**petB (Cytochrome b6) in Phaeodactylum tricornutum**

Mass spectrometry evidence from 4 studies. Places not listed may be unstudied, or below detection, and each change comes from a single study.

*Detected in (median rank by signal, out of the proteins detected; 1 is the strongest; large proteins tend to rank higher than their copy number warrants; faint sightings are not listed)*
cultured cells | rank 440 of 3100 (4 studies, 100 to 1100)
cultured cells (Phaeodactylum tricornutum with Marinobacter sp.) | rank 1100 of 4300 (1 study)
cultured cells (Phaeodactylum tricornutum with Rhodophyticola sp.) | rank 1200 of 4600 (1 study)